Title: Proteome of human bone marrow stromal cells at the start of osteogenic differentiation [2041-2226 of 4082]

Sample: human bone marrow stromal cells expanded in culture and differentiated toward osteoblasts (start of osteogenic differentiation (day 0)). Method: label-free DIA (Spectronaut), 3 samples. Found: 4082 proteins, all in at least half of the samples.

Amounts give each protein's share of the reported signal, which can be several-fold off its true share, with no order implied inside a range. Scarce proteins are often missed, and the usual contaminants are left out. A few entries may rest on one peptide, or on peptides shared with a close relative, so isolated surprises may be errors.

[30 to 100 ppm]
- AAK1 – AP2-associated protein kinase 1
- ACACA – Acetyl-CoA carboxylase 1
- ACADSB – Short/branched chain specific acyl-CoA dehydrogenase, mitochondrial
- ACAT2 – Acetyl-CoA acetyltransferase, cytosolic
- ACTL6A – Actin-like protein 6A
- ADAMTS1 – A disintegrin and metalloproteinase with thrombospondin motifs 1
- ADAR – Double-stranded RNA-specific adenosine deaminase
- AKR1C3 – Aldo-keto reductase family 1 member C3
- ANKRD28 – Serine/threonine-protein phosphatase 6 regulatory ankyrin repeat subunit A
- ARHGAP17 – Rho GTPase-activating protein 17
- ARHGEF7 – Rho guanine nucleotide exchange factor 7
- BST1 – ADP-ribosyl cyclase/cyclic ADP-ribose hydrolase 2
- BYSL – Bystin
- CARS2 – Probable cysteine--tRNA ligase, mitochondrial
- CASK – Peripheral plasma membrane protein CASK
- CCAR1 – Cell division cycle and apoptosis regulator protein 1
- CCS – Copper chaperone for superoxide dismutase
- CDK5 – Cyclin-dependent kinase 5
- CFI – Complement factor I
- CHD2 – Chromodomain-helicase-DNA-binding protein 2
- CHD4 – Chromodomain-helicase-DNA-binding protein 4
- CHKB – Choline/ethanolamine kinase
- CHMP4B – Charged multivesicular body protein 4b
- CHORDC1 – Cysteine and histidine-rich domain-containing protein 1
- CLCN3/CLCN4 – H(+)/Cl(-) exchange transporter 3
- CLINT1 – Clathrin interactor 1
- CLMP – CXADR-like membrane protein
- CMBL – Carboxymethylenebutenolidase homolog
- COL14A1 – Collagen alpha-1(XIV) chain
- COMMD3 – COMM domain-containing protein 3
- COPG2 – Coatomer subunit gamma-2
- COPZ2 – Coatomer subunit zeta-2
- CRKL – Crk-like protein
- CSNK2B – Casein kinase II subunit beta
- CYP3A4/CYP3A7 – Cytochrome P450 3A4
- DCTD – Deoxycytidylate deaminase
- DENND10P1/DENND10 – Putative DENN domain-containing protein 10 B
- DHX36 – ATP-dependent DNA/RNA helicase DHX36
- DNAJB1 – DnaJ homolog subfamily B member 1
- DNAJB4 – DnaJ homolog subfamily B member 4
- DNAJC1 – DnaJ homolog subfamily C member 1
- DNAJC7 – DnaJ homolog subfamily C member 7
- DNAJC8 – DnaJ homolog subfamily C member 8
- DNMT1 – DNA (cytosine-5)-methyltransferase 1
- DOCK7 – Dedicator of cytokinesis protein 7
- DST – Dystonin
- e9psi1 – Transmembrane 9 superfamily member
- EDC4 – Enhancer of mRNA-decapping protein 4
- ERC1 – ELKS/Rab6-interacting/CAST family member 1
- FAM98B – Protein FAM98B
- FBLN1 – Fibulin-1
- FHL3 – Four and a half LIM domains protein 3
- FTO – Alpha-ketoglutarate-dependent dioxygenase FTO
- FZD1 – Frizzled-1
- GALNT10 – Polypeptide N-acetylgalactosaminyltransferase 10
- GAS6 – Growth arrest-specific protein 6
- GATD1 – Glutamine amidotransferase-like class 1 domain-containing protein 1
- GATD3 – Glutamine amidotransferase-like class 1 domain-containing protein 3, mitochondrial
- GCLM – Glutamate--cysteine ligase regulatory subunit
- GM2A – Ganglioside GM2 activator
- GMDS – GDP-mannose 4,6 dehydratase
- GMFB – Glia maturation factor beta
- GMPR2 – GMP reductase 2
- GNA13 – Guanine nucleotide-binding protein subunit alpha-13
- GNAI3 – Guanine nucleotide-binding protein G(i) subunit alpha-3
- GNB4 – Guanine nucleotide-binding protein subunit beta-4
- GNE – Bifunctional UDP-N-acetylglucosamine 2-epimerase/N-acetylmannosamine kinase
- GOLGA4 – Golgin subfamily A member 4
- H1-0 – Histone H1.0
- HECTD1 – E3 ubiquitin-protein ligase HECTD1
- HLA-C – HLA class I histocompatibility antigen, C alpha chain
- HPCAL1 – Hippocalcin-like protein 1
- HTATSF1 – 17S U2 SnRNP complex component HTATSF1
- IGBP1 – Immunoglobulin-binding protein 1
- IGFBP3 – Insulin-like growth factor-binding protein 3
- IK – Protein Red
- ITM2B – Integral membrane protein 2B
- JPT2 – Jupiter microtubule associated homolog 2
- KIAA1217 – Sickle tail protein homolog
- KPNA2 – Importin subunit alpha-1
- LACTB – Serine beta-lactamase-like protein LACTB, mitochondrial
- LIMCH1 – LIM and calponin homology domains-containing protein 1
- LIMS2 – LIM and senescent cell antigen-like-containing domain protein 2
- LMOD1 – Leiomodin-1
- LSM14A – Protein LSM14 homolog A
- LSM14B – Protein LSM14 homolog B
- LYPLA1 – Acyl-protein thioesterase 1
- M6PR – Cation-dependent mannose-6-phosphate receptor
- MAPKAPK2 – MAP kinase-activated protein kinase 2
- MAVS – Mitochondrial antiviral-signaling protein
- MCAM – Cell surface glycoprotein MUC18
- MCCC2 – Methylcrotonoyl-CoA carboxylase beta chain, mitochondrial
- MEAK7 – MTOR-associated protein MEAK7
- MESD – LRP chaperone MESD
- MME – Neprilysin
- MMP2 – 72 kDa type IV collagenase
- MROH1 – Maestro heat-like repeat-containing protein family member 1
- MRPL1 – Large ribosomal subunit protein uL1m
- MRPL38 – Large ribosomal subunit protein mL38
- MT2A/MT1E/MT1G/… – Metallothionein-2
- NAA25 – N-alpha-acetyltransferase 25, NatB auxiliary subunit
- NCDN – Neurochondrin
- NCK1 – SH2/SH3 adapter protein NCK1
- NDUFA4 – Cytochrome c oxidase subunit NDUFA4
- NDUFA6 – NADH dehydrogenase [ubiquinone] 1 alpha subcomplex subunit 6
- NDUFB4 – NADH dehydrogenase [ubiquinone] 1 beta subcomplex subunit 4
- NHLRC2 – NHL repeat-containing protein 2
- NPC2 – NPC intracellular cholesterol transporter 2
- NUDCD1 – NudC domain-containing protein 1
- NUMBL – Numb-like protein
- OSBPL2 – Oxysterol-binding protein-related protein 2
- PCDHGB5 – Protocadherin gamma-B5
- PCMT1 – Protein-L-isoaspartate(D-aspartate) O-methyltransferase
- PCYT2 – Ethanolamine-phosphate cytidylyltransferase
- PDAP1 – 28 kDa heat- and acid-stable phosphoprotein
- PDCD10 – Programmed cell death protein 10
- PDCD4 – Programmed cell death protein 4
- PDXDC1 – Pyridoxal-dependent decarboxylase domain-containing protein 1
- PELO – Protein pelota homolog
- PIK3R4 – Phosphoinositide 3-kinase regulatory subunit 4
- PKN1 – Serine/threonine-protein kinase N1
- PLAA – Phospholipase A-2-activating protein
- PLXND1 – Plexin-D1
- PPCS – Phosphopantothenate--cysteine ligase
- PPP4R1 – Serine/threonine-protein phosphatase 4 regulatory subunit 1
- PPP5C – Serine/threonine-protein phosphatase 5
- PRKCA – Protein kinase C alpha type
- PRKD1 – Serine/threonine-protein kinase D1
- PSIP1 – PC4 and SFRS1-interacting protein
- PSMB8 – Proteasome subunit beta type-8
- PSME3 – Proteasome activator complex subunit 3
- PYCARD – Apoptosis-associated speck-like protein containing a CARD
- RAB10 – Ras-related protein Rab-10
- RAB5A – Ras-related protein Rab-5A
- RAC2 – Ras-related C3 botulinum toxin substrate 2
- RAD21 – Double-strand-break repair protein rad21 homolog
- RAD50 – DNA repair protein RAD50
- RAF1 – RAF proto-oncogene serine/threonine-protein kinase
- RANBP3 – Ran-binding protein 3
- RFT1 – Man(5)GlcNAc(2)-PP-dolichol translocation protein RFT1
- RIPK1 – Receptor-interacting serine/threonine-protein kinase 1
- RNF213 – E3 ubiquitin-protein ligase RNF213
- RPRD1B – Regulation of nuclear pre-mRNA domain-containing protein 1B
- RPS15A – Small ribosomal subunit protein uS8
- RPS6KA3 – Ribosomal protein S6 kinase alpha-3
- SCAMP4 – Secretory carrier-associated membrane protein 4
- SCFD2 – Sec1 family domain-containing protein 2
- SIGMAR1 – Sigma non-opioid intracellular receptor 1
- SLC39A7 – Zinc transporter SLC39A7
- SLC4A1AP – Kanadaptin
- SLFN5 – Schlafen family member 5
- SNRNP40 – U5 small nuclear ribonucleoprotein 40 kDa protein
- SORD – Sorbitol dehydrogenase
- SRRM1 – Serine/arginine repetitive matrix protein 1
- SRSF10 – Serine/arginine-rich splicing factor 10
- STAT2 – Signal transducer and activator of transcription 2
- STK39 – STE20/SPS1-related proline-alanine-rich protein kinase
- STUB1 – E3 ubiquitin-protein ligase CHIP
- TAOK1 – Serine/threonine-protein kinase TAO1
- TBC1D2 – TBC1 domain family member 2A
- TBL1XR1 – F-box-like/WD repeat-containing protein TBL1XR1
- TCAF1 – TRPM8 channel-associated factor 1
- TECR – Very-long-chain enoyl-CoA reductase
- TJP2 – Tight junction protein 2
- TMED1 – Transmembrane emp24 domain-containing protein 1
- TMEM165 – Putative divalent cation/proton antiporter TMEM165
- TMEM167A – Protein kish-A
- TOM1L2 – TOM1-like protein 2
- TOR1B – Torsin-1B
- TP53RK – EKC/KEOPS complex subunit TP53RK
- TSPAN6 – Tetraspanin-6
- TTC1 – Tetratricopeptide repeat protein 1
- UACA – Uveal autoantigen with coiled-coil domains and ankyrin repeats
- UBE2Q1 – Ubiquitin-conjugating enzyme E2 Q1
- UBQLN2 – Ubiquilin-2
- UCHL5 – Ubiquitin carboxyl-terminal hydrolase isozyme L5
- USP47 – Ubiquitin carboxyl-terminal hydrolase 47
- VIPAS39 – Spermatogenesis-defective protein 39 homolog
- VPS33A – Vacuolar protein sorting-associated protein 33A
- VPS53 – Vacuolar protein sorting-associated protein 53 homolog
- WDR26 – WD repeat-containing protein 26
- YIF1A – Protein YIF1A
- YIPF5 – Protein YIPF5
- YTHDF3 – YTH domain-containing family protein 3
- ZPR1 – Zinc finger protein ZPR1
- ZW10 – Centromere/kinetochore protein zw10 homolog